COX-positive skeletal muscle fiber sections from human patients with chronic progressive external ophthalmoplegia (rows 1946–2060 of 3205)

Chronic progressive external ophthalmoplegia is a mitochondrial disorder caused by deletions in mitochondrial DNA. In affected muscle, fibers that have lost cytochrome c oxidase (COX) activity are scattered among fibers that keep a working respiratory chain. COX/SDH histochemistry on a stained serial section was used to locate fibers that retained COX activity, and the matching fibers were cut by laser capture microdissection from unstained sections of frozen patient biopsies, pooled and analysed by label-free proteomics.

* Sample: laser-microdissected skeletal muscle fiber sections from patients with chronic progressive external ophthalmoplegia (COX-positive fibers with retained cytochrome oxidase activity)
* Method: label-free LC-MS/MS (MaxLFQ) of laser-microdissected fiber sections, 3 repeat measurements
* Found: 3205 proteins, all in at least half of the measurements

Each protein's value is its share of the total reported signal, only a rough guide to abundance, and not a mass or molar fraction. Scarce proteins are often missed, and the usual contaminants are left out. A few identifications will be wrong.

| Symbol | Description | Abundance (ppm) |
| --- | --- | --- |
| RTN1 | Reticulon-1 | 2.8 |
| RAB18 | Ras-related protein Rab-18 | 2.8 |
| CEP170 | Centrosomal protein of 170 kDa | 2.8 |
| SEC24C | Protein transport protein Sec24C | 2.8 |
| BST1 | ADP-ribosyl cyclase/cyclic ADP-ribose hydrolase 2 | 2.8 |
| MTERF4 | Transcription termination factor 4, mitochondrial | 2.8 |
| ZSWIM8 | Zinc finger SWIM domain-containing protein 8 | 2.8 |
| ATP6V1B1 | V-type proton ATPase subunit B, kidney isoform | 2.8 |
| HEATR5B | HEAT repeat-containing protein 5B | 2.8 |
| ATP8B1 | Phospholipid-transporting ATPase IC | 2.8 |
| OPLAH | 5-oxoprolinase | 2.8 |
| CDK7 | Cyclin-dependent kinase 7 | 2.8 |
| ITPR1 | Inositol 1,4,5-trisphosphate-gated calcium channel ITPR1 | 2.8 |
| RBM15 | RNA-binding protein 15 | 2.8 |
| PKP4 | Plakophilin-4 | 2.8 |
| LBR | Delta(14)-sterol reductase LBR | 2.8 |
| SCYL1 | N-terminal kinase-like protein | 2.7 |
| MYO19 | Unconventional myosin-XIX | 2.7 |
| GDI1 | Rab GDP dissociation inhibitor alpha | 2.7 |
| TDG | G/T mismatch-specific thymine DNA glycosylase | 2.7 |
| KIFAP3 | Kinesin-associated protein 3 | 2.7 |
| ACSF2 | Medium-chain acyl-CoA ligase ACSF2, mitochondrial | 2.7 |
| CCP110 | Centriolar coiled-coil protein of 110 kDa | 2.7 |
| TRAPPC10 | Trafficking protein particle complex subunit 10 | 2.7 |
| HMGB3 | High mobility group protein B3 | 2.7 |
| NARS2 | Asparaginyl-tRNA synthetase | 2.7 |
| SLTM | SAFB-like transcription modulator | 2.7 |
| SMARCB1 | SWI/SNF-related matrix-associated actin-dependent regulator of chromatin subfamily B member 1 | 2.7 |
| FGB | Fibrinogen beta chain | 2.7 |
| RUVBL2 | RuvB-like 2 | 2.7 |
| ACSS2 | Acetyl-coenzyme A synthetase, cytoplasmic | 2.7 |
| MYH7B |  | 2.7 |
| ARL3 | ADP-ribosylation factor-like protein 3 | 2.7 |
| DTNA | Dystrobrevin alpha | 2.7 |
| TXNRD1 | Thioredoxin reductase 1, cytoplasmic | 2.7 |
| FTO | Alpha-ketoglutarate-dependent dioxygenase FTO | 2.7 |
| GCNT1 | Beta-1,3-galactosyl-O-glycosyl-glycoprotein beta-1,6-N-acetylglucosaminyltransferase | 2.7 |
| CPSF1 | Cleavage and polyadenylation specificity factor subunit 1 | 2.7 |
| EHD4 | EH domain-containing protein 4 | 2.7 |
| NUDT5 | ADP-sugar pyrophosphatase | 2.7 |
| HNRNPH3 | Heterogeneous nuclear ribonucleoprotein H3 | 2.7 |
| USP19 | Ubiquitin carboxyl-terminal hydrolase 19 | 2.7 |
| COL5A1 | Collagen alpha-1(V) chain | 2.7 |
| IQGAP1 | Ras GTPase-activating-like protein IQGAP1 | 2.7 |
| KIAA0319L | Dyslexia-associated protein KIAA0319-like protein | 2.7 |
| COG2 | Conserved oligomeric Golgi complex subunit 2 | 2.7 |
| PRPSAP2 | Phosphoribosyl pyrophosphate synthase-associated protein 2 | 2.7 |
| MTX3 | Metaxin-3 | 2.6 |
| VPS11 | Vacuolar protein sorting-associated protein 11 homolog | 2.6 |
| DOCK7 | Dedicator of cytokinesis protein 7 | 2.6 |
| FAM114A1 | Protein NOXP20 | 2.6 |
| NUP43 | Nucleoporin Nup43 | 2.6 |
| RPL30 | Large ribosomal subunit protein eL30 | 2.6 |
| RAB3GAP2 | Rab3 GTPase-activating protein non-catalytic subunit | 2.6 |
| LDHD | Probable D-lactate dehydrogenase, mitochondrial | 2.6 |
| NOP9 | Nucleolar protein 9 | 2.6 |
| RBM12B | RNA-binding protein 12B | 2.6 |
| ANKS3 | Ankyrin repeat and SAM domain-containing protein 3 | 2.6 |
| POLDIP3 | Polymerase delta-interacting protein 3 | 2.6 |
| CDC37 | Hsp90 co-chaperone Cdc37 | 2.6 |
| EDF1 | Endothelial differentiation-related factor 1 | 2.6 |
| NMD3 | 60S ribosomal export protein NMD3 | 2.6 |
| RPL11 | Large ribosomal subunit protein uL5 | 2.6 |
| JAGN1 | Protein jagunal homolog 1 | 2.6 |
| POLR2A | DNA-directed RNA polymerase II subunit RPB1 | 2.6 |
| ELP3 | Elongator complex protein 3 | 2.6 |
| NUP58 | Nucleoporin p58/p45 | 2.6 |
| USP4 | Ubiquitin carboxyl-terminal hydrolase 4 | 2.6 |
| NDST1 | Bifunctional heparan sulfate N-deacetylase/N-sulfotransferase 1 | 2.6 |
| SCRN1 | Secernin-1 | 2.6 |
| PSPC1 | Paraspeckle component 1 | 2.6 |
| OPTN | Optineurin | 2.6 |
| HNRNPLL | Heterogeneous nuclear ribonucleoprotein L-like | 2.6 |
| SUCLG2 | Succinate--CoA ligase [GDP-forming] subunit beta, mitochondrial | 2.6 |
| GLRX3 | Glutaredoxin-3 | 2.6 |
| UBE2H | Ubiquitin-conjugating enzyme E2 H | 2.6 |
| RRAGA/RRAGB | Ras-related GTP-binding protein A | 2.6 |
| NSA2 | Ribosome biogenesis protein NSA2 homolog | 2.6 |
| EIF2S3/EIF2S3B | Eukaryotic translation initiation factor 2 subunit 3 | 2.6 |
| SNX5 | Sorting nexin-5 | 2.6 |
| POLR2C | DNA-directed RNA polymerase II subunit RPB3 | 2.5 |
| ILF2 | Interleukin enhancer-binding factor 2 | 2.5 |
| PLIN2 | Perilipin-2 | 2.5 |
| LLGL1 | Lethal(2) giant larvae protein homolog 1 | 2.5 |
| PYGL | Glycogen phosphorylase, liver form | 2.5 |
| CSNK1D | Casein kinase I isoform delta | 2.5 |
| TK2 | Thymidine kinase 2, mitochondrial | 2.5 |
| MAP2K4 | Dual specificity mitogen-activated protein kinase kinase 4 | 2.5 |
| SQSTM1 | Sequestosome-1 | 2.5 |
| CILP | Cartilage intermediate layer protein 1 | 2.5 |
| HECTD3 | E3 ubiquitin-protein ligase HECTD3 | 2.5 |
| CTSC | Dipeptidyl peptidase 1 | 2.5 |
| KIF14 | Kinesin-like protein KIF14 | 2.5 |
| SLC7A2 | Cationic amino acid transporter 2 | 2.5 |
| TRIM55 | Tripartite motif-containing protein 55 | 2.5 |
| COMMD4 | COMM domain-containing protein 4 | 2.5 |
| CYB5A | Cytochrome b5 | 2.5 |
| MORC4 | MORC family CW-type zinc finger protein 4 | 2.5 |
| SPRY4 | Protein sprouty homolog 4 | 2.5 |
| MYH10 | Myosin-10 | 2.5 |
| PSME4 | Proteasome activator complex subunit 4 | 2.5 |
| PSMD9 | 26S proteasome non-ATPase regulatory subunit 9 | 2.5 |
| MRPS35 | Small ribosomal subunit protein mS35 | 2.5 |
| POLR2B | DNA-directed RNA polymerase II subunit RPB2 | 2.5 |
| VPS13B | Intermembrane lipid transfer protein VPS13B | 2.5 |
| C11orf68 | UPF0696 protein C11orf68 | 2.5 |
| CTPS2 | CTP synthase 2 | 2.5 |
| SMS | Spermine synthase | 2.5 |
| BTBD2 | BTB/POZ domain-containing protein 2 | 2.4 |
| MTMR9 | Myotubularin-related protein 9 | 2.4 |
| EIF3B | Eukaryotic translation initiation factor 3 subunit B | 2.4 |
| SORBS1 | Sorbin and SH3 domain-containing protein 1 | 2.4 |
| TPP1 | Tripeptidyl-peptidase 1 | 2.4 |
| SIK3 | Serine/threonine-protein kinase SIK3 | 2.4 |
| UEVLD | Ubiquitin-conjugating enzyme E2 variant 3 | 2.4 |